## Primary metabolites in human K562 leukemia cells under vehicle treatment (GC-TOF MS)

K562 is a human chronic myeloid leukemia cell line that grows in suspension. Here the cells were grown in log phase in serum-containing RPMI medium and exposed to vehicle (phosphate-buffered saline) for 24 hours. Washed cell pellets were extracted and their polar metabolites measured by gas chromatography–mass spectrometry after derivatization.

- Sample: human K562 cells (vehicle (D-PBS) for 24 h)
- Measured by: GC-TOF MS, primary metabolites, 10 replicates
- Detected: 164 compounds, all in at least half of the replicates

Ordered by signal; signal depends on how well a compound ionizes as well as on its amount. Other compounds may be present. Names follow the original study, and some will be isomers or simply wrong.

| Rank | Metabolite | Found in |
| --- | --- | --- |
| 1 | Pyroglutamic acid | 9/10 |
| 2 | Creatinine | 10/10 |
| 3 | Proline | 10/10 |
| 4 | Glutamic acid | 9/10 |
| 5 | Glycine | 10/10 |
| 6 | Isoleucine | 10/10 |
| 7 | Lactic acid | 9/10 |
| 8 | Cholesterol | 10/10 |
| 9 | Aspartic acid | 10/10 |
| 10 | Leucine | 10/10 |
| 11 | trans-4-Hydroxyproline | 10/10 |
| 12 | myo-Inositol | 9/10 |
| 13 | Asparagine | 10/10 |
| 14 | Glutamine | 10/10 |
| 15 | Caprylic acid | 10/10 |
| 16 | Alanine | 10/10 |
| 17 | Pyrophosphate | 10/10 |
| 18 | Valine | 10/10 |
| 19 | Tyrosine | 10/10 |
| 20 | Malic acid | 10/10 |
| 21 | AMP | 10/10 |
| 22 | Stearic acid | 10/10 |
| 23 | Threonine | 10/10 |
| 24 | Cysteine | 10/10 |
| 25 | Phenylalanine | 10/10 |
| 26 | Fumaric acid | 10/10 |
| 27 | Ornithine | 10/10 |
| 28 | Taurine | 10/10 |
| 29 | Phosphate | 10/10 |
| 30 | beta-Alanine | 10/10 |
| 31 | Serine | 10/10 |
| 32 | Glycerol 3-phosphate | 10/10 |
| 33 | Glucose 1-phosphate | 10/10 |
| 34 | Ethanolamine | 9/10 |
| 35 | 2,5-Dihydroxypyrazine | 10/10 |
| 36 | Methionine | 10/10 |
| 37 | Hydroxyproline | 10/10 |
| 38 | Tryptophan | 10/10 |
| 39 | Nicotinamide | 10/10 |
| 40 | N-Acetylaspartic acid | 10/10 |
| 41 | IMP | 10/10 |
| 42 | Urea | 10/10 |
| 43 | Hypoxanthine | 10/10 |
| 44 | Putrescine | 10/10 |
| 45 | Palmitic acid | 10/10 |
| 46 | Lysine | 10/10 |
| 47 | Ribitol | 10/10 |
| 48 | Pantothenic acid | 10/10 |
| 49 | Hexitol | 10/10 |
| 50 | Succinic acid | 10/10 |
| 51 | Pelargonic acid | 10/10 |
| 52 | Arabitol | 9/10 |
| 53 | Lyxitol | 10/10 |
| 54 | UDP-N-acetylglucosamine | 10/10 |
| 55 | Sorbitol | 10/10 |
| 56 | Erythritol | 10/10 |
| 57 | Aminomalonic acid | 10/10 |
| 58 | Adenine | 10/10 |
| 59 | Isothreonic acid | 10/10 |
| 60 | Uridine | 10/10 |
| 61 | MG 16:0 | 10/10 |
| 62 | 5'-Methylthioadenosine | 10/10 |
| 63 | Cysteinylglycine | 10/10 |
| 64 | MG 18:1 | 10/10 |
| 65 | Glucose | 9/10 |
| 66 | Inosine | 10/10 |
| 67 | Histidine | 9/10 |
| 68 | Citrulline | 10/10 |
| 69 | 2-Aminobutyric acid | 10/10 |
| 70 | Citric acid | 10/10 |
| 71 | UDP-glucuronic acid | 10/10 |
| 72 | Inositol 4-phosphate | 10/10 |
| 73 | Oleic acid | 10/10 |
| 74 | Xylose | 10/10 |
| 75 | Uracil | 10/10 |
| 76 | Phenaceturic acid | 9/10 |
| 77 | Arachidic acid | 10/10 |
| 78 | Gluconic acid | 10/10 |
| 79 | Octadecanol | 10/10 |
| 80 | Methionine sulfoxide | 10/10 |
| 81 | Glycerol 3-galactoside | 10/10 |
| 82 | 2-Hydroxyglutaric acid | 10/10 |
| 83 | Thymidine | 9/10 |
| 84 | 2-Pyrrolidinone | 9/10 |
| 85 | Ribose | 10/10 |
| 86 | Galacturonic acid | 10/10 |
| 87 | 1-Hexadecanol | 10/10 |
| 88 | 5-Aminovaleric acid | 10/10 |
| 89 | N-Acetylputrescine | 10/10 |
| 90 | Benzoic acid | 10/10 |
| 91 | Pseudouridine | 9/10 |
| 92 | 2-Oxobutanoic acid | 10/10 |
| 93 | Spermidine | 10/10 |
| 94 | Glucoheptulose | 10/10 |
| 95 | 2-Oxoadipic acid | 10/10 |
| 96 | Xylitol | 10/10 |
| 97 | Myristic acid | 10/10 |
| 98 | 5-Methoxytryptamine | 10/10 |
| 99 | Glycerol 2-phosphate | 9/10 |
| 100 | Phosphoethanolamine | 10/10 |
| 101 | Orotic acid | 10/10 |
| 102 | Arachidonic acid | 10/10 |
| 103 | 3-Cyanoalanine | 10/10 |
| 104 | Adenosine | 10/10 |
| 105 | 3-Hydroxybutyric acid | 10/10 |
| 106 | Behenic acid | 10/10 |
| 107 | Fructose 6-phosphate | 9/10 |
| 108 | Homoserine | 10/10 |
| 109 | Heptadecanoic acid | 10/10 |
| 110 | 2-Aminoadipic acid | 10/10 |
| 111 | Pentadecanoic acid | 10/10 |
| 112 | Docosahexaenoic acid | 10/10 |
| 113 | Mannitol | 9/10 |
| 114 | 1,5-Anhydroglucitol | 9/10 |
| 115 | Guanine | 10/10 |
| 116 | 2-Hydroxyvaleric acid | 10/10 |
| 117 | CMP | 10/10 |
| 118 | Fructose 1-phosphate | 9/10 |
| 119 | Chimyl alcohol | 10/10 |
| 120 | Galactose | 10/10 |
| 121 | MG 18:0 | 9/10 |
| 122 | Dihydrocholesterol | 10/10 |
| 123 | Cytidine | 9/10 |
| 124 | Palmitoleic acid | 10/10 |
| 125 | alpha-Tocopherol | 10/10 |
| 126 | Adipic acid | 10/10 |
| 127 | Gluconic acid lactone | 10/10 |
| 128 | 1,2,4-Benzenetriol | 10/10 |
| 129 | Guanosine | 10/10 |
| 130 | Hexacosanoic acid | 10/10 |
| 131 | N-Acetylgalactosamine | 9/10 |
| 132 | Batyl alcohol | 10/10 |
| 133 | Pyridoxine | 10/10 |
| 134 | Erythrose | 10/10 |
| 135 | Glutathione | 9/10 |
| 136 | 3-Hydroxy-3-methylglutaric acid | 9/10 |
| 137 | Glyceric acid | 10/10 |
| 138 | Allantoic acid | 9/10 |
| 139 | 4-Hydroxybutyric acid | 10/10 |
| 140 | Fructose | 10/10 |
| 141 | Mannose | 9/10 |
| 142 | Fucose | 9/10 |
| 143 | Gondoic acid | 10/10 |
| 144 | Galactinol | 10/10 |
| 145 | N-Acetylglutamic acid | 9/10 |
| 146 | Pipecolic acid | 9/10 |
| 147 | Threonic acid | 9/10 |
| 148 | Sphingosine | 9/10 |
| 149 | Xanthine | 9/10 |
| 150 | Ribonic acid | 9/10 |
| 151 | Aconitic acid | 9/10 |
| 152 | 5-Methyluridine | 9/10 |
| 153 | Hydroquinone | 9/10 |
| 154 | MG 14:0 | 9/10 |
| 155 | 3,6-Anhydrogalactose | 9/10 |
| 156 | Isomaltose | 9/10 |
| 157 | TMP | 9/10 |
| 158 | 3-Phosphoglyceric acid | 9/10 |
| 159 | Glucose 6-phosphate | 9/10 |
| 160 | Glutaric acid | 10/10 |
| 161 | Maltotriose | 10/10 |
| 162 | Isocitric acid | 9/10 |
| 163 | Xanthosine | 9/10 |
| 164 | Glucosaminic acid | 9/10 |

Amino acids and related compounds such as proline, glutamic acid, glycine and the branched-chain amino acids lead the list, as expected for a proliferating cell line. Pyroglutamic acid can form from glutamine and glutamic acid during sample derivatization, and creatinine partly from creatine, so their high ranks may overstate their true levels in the cells.